== VASN Vasorin, Sus scrofa ==

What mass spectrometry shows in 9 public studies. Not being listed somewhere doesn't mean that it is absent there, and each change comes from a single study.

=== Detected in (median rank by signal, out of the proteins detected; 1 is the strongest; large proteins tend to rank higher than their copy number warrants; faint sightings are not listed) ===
blood plasma | rank 240 of 1000 (1 study)
cerebrospinal fluid | rank 430 of 740 (1 study)
liver | rank 3000 of 5600 (1 study)
anterior pituitary cells | rank 3800 of 6400 (1 study)
longissimus dorsi muscle | rank 3400 of 5100 (1 study)
pituitary gland | rank 3800 of 6400 (1 study)
pancreas | rank 4200 of 6000 (1 study)

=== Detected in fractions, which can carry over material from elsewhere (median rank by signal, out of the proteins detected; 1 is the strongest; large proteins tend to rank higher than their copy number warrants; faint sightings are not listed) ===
blood plasma, depleted of abundant proteins | rank 240 of 1100 (1 study)

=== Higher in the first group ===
6 months vs 0 months old, small-body Lijiang pigs, in longissimus dorsi muscle of small-body Lijiang pigs: 3.3× (n=3)

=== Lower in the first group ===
240 days vs 60 days of age, in backfat of Ningxiang barrow pigs: 1.5× (n=3)